Title: S-Adenosylmethionine (entries 1 to 166 of 333)

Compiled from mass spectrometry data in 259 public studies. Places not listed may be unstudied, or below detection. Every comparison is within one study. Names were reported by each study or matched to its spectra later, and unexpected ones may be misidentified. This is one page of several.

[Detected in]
* liver (Mus musculus) | 19 studies
* heart (Mus musculus) | 12 studies
* kidney (Mus musculus) | 7 studies
* blood serum (Mus musculus) | 7 studies
* urine (Homo sapiens) | 6 studies
* K562 cells (Homo sapiens) | 6 studies
* lung (Mus musculus) | 6 studies
* feces (Homo sapiens) | 5 studies
* blood plasma (Mus musculus) | 5 studies
* bone marrow-derived macrophages (Mus musculus) | 5 studies
* brain (Mus musculus) | 5 studies
* gastrocnemius muscle (Mus musculus) | 5 studies
* cerebrospinal fluid (Mus musculus) | 5 studies
* cecal contents (Mus musculus) | 4 studies
* liver (Rattus norvegicus) | 4 studies
* A549 cells (Homo sapiens) | 3 studies
* blood serum (Homo sapiens) | 3 studies
* liver (Homo sapiens) | 3 studies
* feces (Mus musculus) | 3 studies
* CD8+ T cells (Mus musculus) | 3 studies
* hippocampus (Mus musculus) | 3 studies
* infected red blood cells (Plasmodium falciparum with Homo sapiens) | 3 studies
* cultured cells (Saccharomyces cerevisiae) | 3 studies
* skeletal muscle (Bos taurus) | 2 studies
* larva (Danio rerio) | 2 studies
* blood (Homo sapiens) | 2 studies
* red blood cells (Homo sapiens) | 2 studies
* HEK293 cells (Homo sapiens) | 2 studies
* SEM cells (Homo sapiens) | 2 studies
* small intestine (Mus musculus) | 2 studies
* colon (Mus musculus) | 2 studies
* quadriceps muscle (Mus musculus) | 2 studies
* small intestine contents (Mus musculus) | 2 studies
* brown adipose tissue (Mus musculus) | 2 studies
* CD4+ T cells (Mus musculus) | 2 studies
* cecum (Mus musculus) | 2 studies
* cerebral cortex (Mus musculus) | 2 studies
* retina (Mus musculus) | 2 studies
* frontal cortex (Mus musculus) | 2 studies
* cortex (Mus musculus) | 2 studies
* spleen (Mus musculus) | 2 studies
* hippocampus (Rattus norvegicus) | 2 studies
* right ventricle (Rattus norvegicus) | 2 studies
* feces (microbial community with Homo sapiens) | 2 studies
* feces (microbial community with Mus musculus) | 2 studies
* sea ice (microbial community) | 2 studies
* feces (Acinonyx jubatus) | 1 study
* whole body (Apis mellifera) | 1 study
* whole plant (Arabidopsis thaliana) | 1 study
* plant tissue (Astragalus membranaceus) | 1 study
* cultured cells (Bacillus subtilis) | 1 study
* cultured cells (Bacteroides fragilis) | 1 study
* cultured cells (Bacteroides thetaiotaomicron) | 1 study
* whole animal (Caenorhabditis elegans) | 1 study
* cultured cells (Candida albicans) | 1 study
* MDCK cells (Canis lupus familiaris) | 1 study
* edible part (Capsicum annuum) | 1 study
* protonema (Ceratodon purpureus) | 1 study
* several tissues (Coriandrum sativum) | 1 study
* liver (Danio rerio) | 1 study
* larva (Drosophila melanogaster) | 1 study
* head (Drosophila melanogaster) | 1 study
* fruit (Eriobotrya japonica) | 1 study
* cultured cells (Escherichia coli) | 1 study
* edible part (Fragaria x ananassa) | 1 study
* cultured cells (Fragilariopsis cylindrus) | 1 study
* plant tissue (Ginkgo biloba) | 1 study
* A549 cells (Homo sapiens with Rickettsia parkeri) | 1 study
* PLC cells (Homo sapiens) | 1 study
* tumor-infiltrating myeloid cells (Homo sapiens) | 1 study
* SNU-668 cells (Homo sapiens) | 1 study
* pancreas (Homo sapiens) | 1 study
* keratinocytes (Homo sapiens) | 1 study
* melanoma cells (Homo sapiens) | 1 study
* BeWo cells (Homo sapiens) | 1 study
* pluripotent stem cells (Homo sapiens) | 1 study
* induced neurons (Homo sapiens) | 1 study
* prostate (Homo sapiens) | 1 study
* HepG2 cells (Homo sapiens) | 1 study
* fibroblasts (Homo sapiens) | 1 study
* breast milk (Homo sapiens) | 1 study
* OVCAR-8 cells (Homo sapiens) | 1 study
* NCI/ADR-RES cells (Homo sapiens) | 1 study
* MCF7 cells (Homo sapiens) | 1 study
* 8988T cells (Homo sapiens) | 1 study
* HK-2 cells (Homo sapiens) | 1 study
* 786-O cells (Homo sapiens) | 1 study
* 786-M1A cells (Homo sapiens) | 1 study
* 786-M2A cells (Homo sapiens) | 1 study
* HOG cells (Homo sapiens) | 1 study
* midbrain organoids (Homo sapiens) | 1 study
* neutrophils (Homo sapiens) | 1 study
* fallopian tube epithelial cells (Homo sapiens) | 1 study
* ovarian cancer cells (Homo sapiens) | 1 study
* UOK262 cells (Homo sapiens) | 1 study
* A375 cells (Homo sapiens) | 1 study
* left ventricle (Homo sapiens) | 1 study
* prostate tumor xenograft (Homo sapiens with Mus musculus) | 1 study
* multiple myeloma cells (Homo sapiens) | 1 study
* peripheral blood mononuclear cells (Homo sapiens) | 1 study
* esophagus (Homo sapiens) | 1 study
* KURAMOCHI cells (Homo sapiens) | 1 study
* blood plasma (Homo sapiens) | 1 study
* primary tumor (Homo sapiens) | 1 study
* metastatic tumor (Homo sapiens) | 1 study
* glioblastoma cells (Homo sapiens) | 1 study
* JHOC-5 cells (Homo sapiens) | 1 study
* skin-derived cells (Homo sapiens) | 1 study
* U2OS cells (Homo sapiens) | 1 study
* pulmonary artery smooth muscle cells (Homo sapiens) | 1 study
* lymphoblastoid cells (Homo sapiens) | 1 study
* HT-1080 cells (Homo sapiens) | 1 study
* lung tumor (Homo sapiens) | 1 study
* MIA PaCa-2 cells (Homo sapiens) | 1 study
* iPSC-derived microglia (Homo sapiens) | 1 study
* CAR-T cells (Homo sapiens) | 1 study
* cerebrospinal fluid (Homo sapiens) | 1 study
* MDA-MB-231 cells (Homo sapiens) | 1 study
* IMR-90 cells (Homo sapiens) | 1 study
* H1299 cells (Homo sapiens) | 1 study
* HEK293T cells (Homo sapiens) | 1 study
* clear cell renal cell carcinoma (Homo sapiens) | 1 study
* kidney (Homo sapiens) | 1 study
* cerebral cortex (Homo sapiens) | 1 study
* lymphoblastoid cell lines (Homo sapiens) | 1 study
* neural progenitor cells (Homo sapiens) | 1 study
* iPSC-derived neural progenitor cells (Homo sapiens) | 1 study
* iPSC-derived forebrain neurons (Homo sapiens) | 1 study
* iPSC-derived forebrain excitatory neurons (Homo sapiens) | 1 study
* 143B cells (Homo sapiens) | 1 study
* 143B cells (Homo sapiens with Saccharomyces cerevisiae) | 1 study
* NALM-6 cells (Homo sapiens) | 1 study
* REH cells (Homo sapiens) | 1 study
* glioma stem cells (Homo sapiens) | 1 study
* edible part (Lactuca sativa) | 1 study
* several tissues (Marchantia polymorpha) | 1 study
* liver (Mesocricetus auratus) | 1 study
* cecal contents (Mesocricetus auratus) | 1 study
* HY19636 cells (Mus musculus) | 1 study
* eye organoids (Mus musculus) | 1 study
* pancreatic islets (Mus musculus) | 1 study
* small intestinal content (Mus musculus) | 1 study
* blood (Mus musculus) | 1 study
* thymus (Mus musculus) | 1 study
* placenta (Mus musculus) | 1 study
* T cells (Mus musculus) | 1 study
* esophagus (Mus musculus) | 1 study
* gallbladder (Mus musculus) | 1 study
* ovary (Mus musculus) | 1 study
* cervix (Mus musculus) | 1 study
* uterus (Mus musculus) | 1 study
* vagina (Mus musculus) | 1 study
* large intestine (Mus musculus) | 1 study
* feces (Mus musculus with Bacteroides acidifaciens) | 1 study
* feces (Mus musculus with Clostridia) | 1 study
* feces (Mus musculus with Escherichia coli) | 1 study
* C2C12 myoblasts (Mus musculus) | 1 study
* skeletal muscle (Mus musculus) | 1 study
* soft tissue sarcoma (Mus musculus) | 1 study
* macrophages (Mus musculus) | 1 study
* macrophages (Mus musculus with Homo sapiens) | 1 study
* peritoneal macrophages (Mus musculus) | 1 study
* red blood cells (Mus musculus) | 1 study
* duodenum (Mus musculus) | 1 study
* skeletal muscle (tibialis anterior) (Mus musculus) | 1 study
* skeletal muscle (upper arm) (Mus musculus) | 1 study